Homo sapiens COPS3, COP9 signalosome complex subunit 3 (entries 1 to 230 of 921)

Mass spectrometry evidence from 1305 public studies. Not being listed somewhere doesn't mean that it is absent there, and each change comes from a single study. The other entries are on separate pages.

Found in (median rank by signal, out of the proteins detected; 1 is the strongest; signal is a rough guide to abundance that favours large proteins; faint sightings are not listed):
• lung microvascular endothelial cells; no. 220 of 4600 (1 study)
• HEK293 Flp-In cells; no. 310 of 8400 (1 study)
• Flp-In 293 cells; no. 300 of 7700 (1 study)
• 1321N1 cells; no. 420 of 11000 (1 study)
• urothelial cells; no. 540 of 7500 (1 study)
• urothelial cells (Homo sapiens with BK polyomavirus); no. 550 of 7500 (1 study)
• carotid artery; no. 330 of 2200 (1 study)
• 143B cells; no. 500 of 4500 (1 study)
• teratoma; no. 450 of 3400 (1 study)
• renal proximal tubular epithelial cells (Homo sapiens with BK polyomavirus); no. 720 of 7500 (1 study)
• SNU-475 cells; no. 270 of 1000 (1 study)
• renal proximal tubular epithelial cells; no. 740 of 7500 (1 study)
• SCaBER cells; no. 630 of 5400 (1 study)
• lymphoma cell lines; no. 920 of 9100 (1 study)
• cultured adipocytes; no. 750 of 6000 (1 study)
• lens; no. 300 of 880 (2 studies, 240 to 360)
• HMC3 cells; no. 920 of 8100 (2 studies, 300 to 1500)
• iPSC-derived cardioids; no. 690 of 4600 (1 study)
• SK-MEL-147 cells; no. 930 of 8000 (1 study)
• medulloblastoma tumor; no. 950 of 8300 (1 study)
• OV81.2 cells; no. 880 of 7200 (1 study)
• red blood cells; no. 270 of 650 (6 studies, 100 to 340)
• testis; no. 800 of 5700 (1 study)
• cortical organoids; no. 740 of 4800 (5 studies, 640 to 980)
• PSN1 cells; no. 1000 of 8900 (1 study)
• iPSC-derived neuronal cells; no. 940 of 7600 (1 study)
• 2-cell embryo; no. 850 of 6100 (1 study)
• AC16 cells; no. 880 of 6500 (2 studies, 820 to 940)
• MFM223 and MDA-MB-231 cells; no. 920 of 6900 (1 study)
• SW1463 cells; no. 1000 of 8600 (1 study)
• 1BR3-hTERT cells; no. 960 of 7400 (1 study)
• germinal vesicle oocytes; no. 870 of 6000 (1 study)
• meibomian gland carcinoma cells; no. 700 of 3800 (1 study)
• QBI-293 cells; no. 960 of 7000 (1 study)
• H4 cells; no. 820 of 5100 (1 study)
• Merkel cell carcinoma xenograft tumor (Homo sapiens with Mus musculus); no. 1200 of 11000 (1 study)
• LX-2 cells; no. 1000 of 7300 (2 studies, 960 to 1000)
• BLM cells; no. 1000 of 7700 (1 study)
• 293T cells (Homo sapiens with Severe acute respiratory syndrome coronavirus 2); no. 1000 of 7600 (1 study)
• type 2 skeletal muscle fibers; no. 520 of 1900 (1 study)
• Ewing sarcoma cells; no. 1000 of 7300 (1 study)
• H1299 cells; no. 1000 of 7300 (3 studies, 950 to 1500)
• cerebral thrombus; no. 280 of 530 (1 study)
• IMR-32 cells; no. 700 of 3200 (1 study)
• kidney tubular epithelial cells; no. 1200 of 9200 (1 study)
• blood; no. 340 of 710 (3 studies, 310 to 490)
• LS180 cells; no. 1300 of 11000 (1 study)
• HFFF-TERT fibroblasts; no. 1000 of 6900 (2 studies, 780 to 1300)
• WaGa cells (Homo sapiens with Merkel cell polyomavirus); no. 820 of 4200 (1 study)
• iPSC-derived astrocytes (Homo sapiens with JC polyomavirus); no. 1100 of 7600 (1 study)
• HEK293T cells (Homo sapiens with Severe acute respiratory syndrome coronavirus 2); no. 920 of 5200 (1 study)
• HFFF-TERT fibroblasts (Homo sapiens with Vaccinia virus); no. 1100 of 6900 (2 studies, 800 to 1400)
• OCI-Ly1 cells; no. 1200 of 7900 (1 study)
• iPSC-derived neurons; no. 1100 of 6800 (6 studies, 870 to 2800)
• MDA-MB-231-LM2 cells; no. 980 of 5600 (1 study)
• hTERT RPE-1 cells; no. 1100 of 7100 (3 studies, 660 to 1500)
• KM12C cells; no. 1100 of 6800 (1 study)
• skeletal muscle myotubes; no. 780 of 3400 (2 studies, 660 to 900)
• neural progenitor cells; no. 1100 of 6500 (4 studies, 910 to 1800)
• SET-2 cells; no. 1000 of 5900 (1 study)
• osteosarcoma cells; no. 1100 of 7100 (1 study)
• right ventricle myocardium; no. 690 of 2600 (1 study)
• cholangiocytes; no. 1200 of 7500 (1 study)
• CD4+ T cells; no. 1200 of 7700 (3 studies, 1000 to 4900)
• iPSC-derived endothelial cells; no. 1100 of 6700 (1 study)
• iPSC-derived neural cells; no. 1200 of 8300 (1 study)
• thoracic aorta; no. 1100 of 6800 (1 study)
• pancreatic stellate cells; no. 890 of 4200 (1 study)
• A549-ACE2 cells; no. 1000 of 5700 (3 studies, 840 to 1400)
• PeTa cells; no. 830 of 3700 (1 study)
• reticulocytes; no. 470 of 1200 (1 study)
• brain; no. 940 of 4700 (5 studies, 730 to 1900)
• N/TERT keratinocytes; no. 950 of 4700 (1 study)
• dorsolateral prefrontal cortex; no. 740 of 2800 (1 study)
• oocytes; no. 600 of 1900 (1 study)
• medulla oblongata; no. 750 of 2900 (1 study)
• fibroblasts (Homo sapiens with Murine respirovirus); no. 1200 of 7300 (1 study)
• skin tumor; no. 1100 of 6500 (1 study)
• A673 cells; no. 1100 of 5900 (2 studies, 950 to 1200)
• 293T cells; no. 1000 of 5400 (2 studies)
• limbal epithelial stem cells; no. 890 of 4100 (1 study)
• medulloblastoma; no. 1200 of 7700 (2 studies, 910 to 1500)
• SK-N-BE(2)-C cells; no. 960 of 4700 (1 study)
• frontal cortex; no. 870 of 3900 (4 studies, 610 to 1300)
• T-REx-293 cells; no. 1200 of 7100 (2 studies)
• NCI-H1650 cells; no. 820 of 3300 (1 study)
• fibroblasts (Homo sapiens with human cytomegalovirus); no. 1100 of 6600 (1 study)
• H9 embryonic stem cells; no. 950 of 4600 (1 study)
• organotypic epidermis; no. 1200 of 6700 (1 study)
• neuroblastoma cells; no. 730 of 2700 (2 studies, 470 to 1000)
• SNU-387 cells; no. 1100 of 6300 (2 studies, 270 to 2000)
• MKL-1 cells (Homo sapiens with Merkel cell polyomavirus); no. 890 of 3900 (1 study)
• placenta; no. 720 of 2500 (1 study)
• HEK293T cells (Homo sapiens with Human immunodeficiency virus 1); no. 400 of 800 (1 study)
• imBMEP-A cells; no. 850 of 3500 (1 study)
• osteoblasts; no. 1200 of 7100 (1 study)
• hematopoietic stem cells; no. 840 of 3500 (1 study)
• WM239A cells; no. 1200 of 7200 (1 study)
• MRC-5 cells; no. 990 of 4700 (2 studies, 660 to 1300)
• endometrium; no. 900 of 4000 (1 study)
• A1847 cells; no. 950 of 4400 (1 study)
• U1 cells (Homo sapiens with Human immunodeficiency virus 1); no. 1200 of 6400 (1 study)
• HBEC3-KT cells; no. 980 of 4600 (1 study)
• Ramos cells; no. 970 of 4500 (5 studies, 830 to 2200)
• OECM-1 cells; no. 1200 of 6700 (1 study)
• HEK293T cells; no. 1000 of 4900 (49 studies, middle half 820 to 1300)
• GSC456 glioblastoma stem cells; no. 1200 of 7000 (1 study)
• placenta barrier model; no. 1200 of 7000 (1 study)
• mature monocyte-derived dendritic cells; no. 900 of 3800 (1 study)
• trophectoderm-like cells; no. 1400 of 8600 (1 study)
• A549 cells (Homo sapiens with Simian adenovirus Y25 with Severe acute respiratory syndrome coronavirus 2); no. 1200 of 6400 (1 study)
• B cells; no. 970 of 4400 (2 studies, 890 to 1100)
• type 1 skeletal muscle fibers; no. 640 of 1900 (1 study)
• articular chondrocytes; no. 1300 of 7200 (1 study)
• cultured cancer cells; no. 1300 of 8300 (1 study)
• ovarian clear cell carcinoma cells; no. 1200 of 6100 (1 study)
• U2OS cells; no. 1100 of 5200 (18 studies, middle half 890 to 1400)
• PNT1A cells; no. 1100 of 5300 (1 study)
• OPM-2 cells; no. 1300 of 8100 (1 study)
• myospheres; no. 740 of 2500 (1 study)
• iPSC-derived myoblasts; no. 1100 of 5700 (1 study)
• iPSC-derived midbrain dopaminergic neurons; no. 1200 of 6800 (2 studies, 800 to 1700)
• LS1034 cells; no. 1300 of 7900 (1 study)
• giant cell tumor of bone cells; no. 1300 of 7000 (1 study)
• DAOY cells; no. 1200 of 5900 (2 studies, 1000 to 1300)
• A2780 cells; no. 1300 of 7300 (3 studies, 930 to 2200)
• NCI-H292 cells; no. 1200 of 6000 (1 study)
• premotor cortex; no. 920 of 3700 (1 study)
• pluripotent stem cell-derived neurons; no. 960 of 4100 (1 study)
• heart left ventricle; no. 990 of 4300 (4 studies, 790 to 1100)
• neural stem cells; no. 1400 of 8400 (2 studies, 1300 to 1500)
• SH-SY5Y cells; no. 1300 of 7300 (14 studies, middle half 1100 to 1700)
• parietal cortex; no. 920 of 3700 (1 study)
• HEK293A cells; no. 1000 of 4400 (1 study)
• RKO cells; no. 1100 of 5200 (9 studies, middle half 950 to 1400)
• IMR-90 cells; no. 1300 of 7500 (1 study)
• MelJuSo cells; no. 1100 of 5000 (2 studies, 1000 to 1200)
• GAMG cells; no. 1300 of 7000 (2 studies)
• A549-ACE2 cells (Homo sapiens with Severe acute respiratory syndrome-related coronavirus); no. 1200 of 5700 (1 study)
• H4 neuroglioma cells; no. 910 of 3500 (1 study)
• synovial fibroblasts; no. 1200 of 6000 (1 study)
• HUVEC; no. 1200 of 6000 (7 studies, 940 to 2000)
• high-grade glioma; no. 910 of 3500 (2 studies, 780 to 1000)
• A549 cells (Homo sapiens with Influenza B virus); no. 1100 of 5300 (1 study)
• embryoid bodies; no. 1300 of 7200 (1 study)
• SW620 cells; no. 1100 of 5000 (6 studies, 850 to 1600)
• cerebral organoids; no. 1200 of 5700 (8 studies, middle half 1200 to 1500)
• EGI-1 cells; no. 1200 of 5800 (1 study)
• cultured breast cell line; no. 1300 of 6900 (1 study)
• NB1 cells; no. 1400 of 8300 (2 studies, 1100 to 1800)
• LPS141 cells; no. 1300 of 6600 (1 study)
• KMS-34 cells; no. 1100 of 4700 (1 study)
• Ewing sarcoma xenograft tumors (Homo sapiens with Mus musculus); no. 1200 of 5600 (1 study)
• LM3 cells; no. 1100 of 5300 (1 study)
• NCI-H23 cells; no. 1200 of 5400 (2 studies, 820 to 1500)
• HAP1 cells; no. 1300 of 7000 (12 studies, middle half 1100 to 1400)
• naive pluripotent stem cells; no. 1000 of 4300 (1 study)
• LS174T cells; no. 1100 of 4700 (2 studies, 870 to 1300)
• A549-ACE2 cells (Homo sapiens with Severe acute respiratory syndrome coronavirus 2); no. 1200 of 5700 (3 studies, 820 to 1400)
• TEX cells; no. 1300 of 6800 (1 study)
• NB4 cells; no. 1100 of 4900 (2 studies, 1100 to 1200)
• gingival fibroblasts (Homo sapiens with Human alphaherpesvirus 1); no. 1200 of 5200 (1 study)
• glioblastoma cells; no. 1300 of 6400 (5 studies, 470 to 1900)
• HEK293 cells; no. 1200 of 5500 (51 studies, middle half 980 to 1500)
• MOLT-4 cells; no. 1200 of 5600 (2 studies, 950 to 1500)
• lentoid bodies; no. 1500 of 8700 (1 study)
• Jurkat cells; no. 1200 of 5900 (18 studies, middle half 1000 to 1300)
• SW480 cells; no. 1300 of 6500 (9 studies, middle half 1200 to 1500)
• WPMY-1 cells; no. 890 of 3100 (1 study)
• A-498 cells; no. 1200 of 5300 (2 studies, 1000 to 1400)
• retinal pigment epithelium; no. 1400 of 7100 (1 study)
• NALM-6 cells; no. 1500 of 8100 (1 study)
• MUTZ-3 cells; no. 1000 of 4200 (1 study)
• RD cells; no. 1400 of 7700 (2 studies, 1300 to 1600)
• A375 cells; no. 1200 of 5900 (14 studies, middle half 1100 to 1800)
• cortical plate; no. 830 of 2600 (1 study)
• low-grade serous ovarian cancer cells; no. 950 of 3400 (1 study)
• temporal cortex; no. 1100 of 4800 (2 studies, 1100 to 1200)
• BEAS-2B cells; no. 1200 of 5100 (2 studies, 970 to 1400)
• embryonic stem cells; no. 1400 of 7200 (5 studies, 1300 to 2600)
• SNU-423 cells; no. 1300 of 6600 (1 study)
• KM12SM cells; no. 1300 of 6700 (1 study)
• SK-MEL-239 cells; no. 1100 of 4700 (1 study)
• UT-7 cells; no. 1300 of 5900 (1 study)
• SIG-M5 cells; no. 1300 of 5800 (1 study)
• monocyte-derived mature dendritic cells; no. 1000 of 3900 (1 study)
• ERα-CALUX cells; no. 1100 of 4700 (1 study)
• HLE-B3 cells; no. 1100 of 4600 (1 study)
• SKM-1 cells; no. 1300 of 6000 (1 study)
• PEER cells; no. 970 of 3400 (1 study)
• MM.1S cells; no. 1300 of 5600 (8 studies, middle half 1000 to 1500)
• mesangial cells; no. 1400 of 6800 (1 study)
• soleus muscle; no. 1100 of 4700 (2 studies, 1000 to 1300)
• NCI-H1975 cells; no. 1200 of 5500 (2 studies, 1100 to 1400)
• MRC-5 cells (Homo sapiens with Simian adenovirus Y25 with Severe acute respiratory syndrome coronavirus 2); no. 1300 of 5900 (1 study)
• dermal lymphatic endothelial cells; no. 1100 of 4600 (1 study)
• temporal lobe; no. 1000 of 3800 (1 study)
• HFFF2 cells; no. 1400 of 6700 (1 study)
• SW1990 cells; no. 1400 of 7000 (1 study)
• brain organoids (Homo sapiens with Oropouche virus); no. 1200 of 5200 (1 study)
• differentiated neural progenitor cells; no. 1300 of 5900 (1 study)
• cervical squamous cell carcinoma cells; no. 1400 of 6300 (1 study)
• induced pluripotent stem cells; no. 1400 of 7200 (19 studies, middle half 1200 to 1800)
• gastric tumor tissue immune cells; no. 690 of 1600 (1 study)
• A549 cells; no. 1400 of 6300 (28 studies, middle half 1200 to 1600)
• stem cell-derived cardiomyocyte aggregates; no. 1100 of 4000 (1 study)
• HFFF-TERT fibroblasts (Homo sapiens with Human betaherpesvirus 5); no. 1400 of 7000 (2 studies, 1100 to 1800)
• BJ-5ta cells; no. 1400 of 6400 (1 study)
• HUVEC-CS cells; no. 1300 of 5900 (1 study)
• BE(2)-C cells; no. 1300 of 5400 (2 studies, 1200 to 1300)
• bone marrow mesenchymal stem cells; no. 1100 of 4000 (3 studies, 1100 to 1600)
• interventricular septum; no. 1300 of 5400 (1 study)
• SK-MEL-2 cells; no. 1400 of 6600 (1 study)
• A431 cells; no. 1400 of 6200 (4 studies, 1100 to 1700)
• Huh7 xenograft tumor (Homo sapiens with Mus musculus); no. 1200 of 4400 (1 study)
• A549 cells (Homo sapiens with Influenza A virus); no. 1500 of 7100 (4 studies, 1200 to 2100)
• MIA PaCa-2 cells; no. 1300 of 5200 (11 studies, middle half 1200 to 1600)
• AsPC-1 cells; no. 1300 of 5300 (2 studies, 1200 to 1300)
• bone marrow stromal cells; no. 930 of 2800 (2 studies, 710 to 1100)
• ventricular zone; no. 890 of 2600 (1 study)
• hepatic progenitor cells; no. 1000 of 3400 (1 study)
• A375R cells; no. 1300 of 5600 (1 study)
• SK-BR-3 cells; no. 1300 of 5600 (3 studies, 1200 to 3000)
• B-ALL cells; no. 750 of 1800 (1 study)
• glioma stem cells; no. 1500 of 7000 (3 studies, 1200 to 2200)
• skin fibroblasts; no. 1100 of 4100 (9 studies, middle half 960 to 1200)
• monocyte-derived mature dendritic cells (Homo sapiens with Human alphaherpesvirus 1); no. 1100 of 3900 (1 study)
• CCRF-CEM cells; no. 1100 of 3600 (1 study)
• neural stem cell spheroids; no. 900 of 2600 (1 study)
• dental pulp stem cells; no. 1200 of 4400 (1 study)